**Total fatty acid composition of human MiaPaCa2 pancreatic cancer cells**

MiaPaCa2 is an established human pancreatic ductal adenocarcinoma cell line, cultured here in high-glucose DMEM with fetal calf serum. Fatty acids were released by alkaline hydrolysis of a total lipid extract and derivatised with an AMP tag for positive-mode LC-MS. These are the control cells, never exposed to chemotherapy.

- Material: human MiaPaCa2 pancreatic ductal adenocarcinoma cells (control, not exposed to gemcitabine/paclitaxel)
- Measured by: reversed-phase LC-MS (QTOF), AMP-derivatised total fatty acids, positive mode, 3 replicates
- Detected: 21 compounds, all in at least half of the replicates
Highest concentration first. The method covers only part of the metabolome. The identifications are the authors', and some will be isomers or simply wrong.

| Rank | Compound | Detected in |
| --- | --- | --- |
| 1 | 18:1-AMP | 3/3 |
| 2 | 16:1-AMP | 3/3 |
| 3 | 20:4-AMP | 3/3 |
| 4 | 22:6-AMP | 3/3 |
| 5 | 16:0-AMP | 2/3 |
| 6 | 22:5-AMP | 3/3 |
| 7 | 20:1-AMP | 3/3 |
| 8 | 18:2-AMP | 3/3 |
| 9 | 20:3-AMP | 3/3 |
| 10 | 22:4-AMP | 3/3 |
| 11 | 17:1-AMP | 3/3 |
| 12 | 14:0-AMP | 3/3 |
| 13 | 19:1-AMP | 3/3 |
| 14 | 20:2-AMP | 3/3 |
| 15 | 24:1-AMP | 3/3 |
| 16 | 20:5-AMP | 3/3 |
| 17 | 22:1-AMP | 3/3 |
| 18 | 24:0-AMP | 3/3 |
| 19 | 22:2-AMP | 2/3 |
| 20 | 18:3-AMP | 3/3 |
| 21 | 22:0-AMP | 2/3 |

Oleic acid (18:1) makes up the largest share, and palmitoleic acid (16:1) ranks above palmitic acid. This fits an active stearoyl-CoA desaturase converting saturated into monounsaturated fatty acids. The second-largest row, nonadecanoic acid (19:0), comes mostly from the methyl nonadecanoate and 19:0/19:0 phosphatidylcholine internal standards added before extraction, not from the cells. Positional isomers of each species are combined, and 14:0 and 22:1 partly include chains from lipid internal standards added before extraction.